== GTPase Der (EMB2738) in Arabidopsis thaliana ==

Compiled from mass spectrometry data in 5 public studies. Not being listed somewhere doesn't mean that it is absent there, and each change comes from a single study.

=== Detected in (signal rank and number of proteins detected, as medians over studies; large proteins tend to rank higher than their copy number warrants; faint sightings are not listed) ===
seedling | #2000 of 3800 (3 studies, 2000 to 2200)
whole plant | #6300 of 10000 (1 study)

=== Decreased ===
Cvi-0 vs Col-0, imbibed seeds, monosomal fraction — seeds of Arabidopsis thaliana accession Cvi-0 vs seeds of Arabidopsis thaliana accession Col-0 — 4.3x (n=3)
lincomycin vs untreated, in Col-0 — 6-day-old Arabidopsis thaliana Col-0 seedlings — 2.7x (n=3)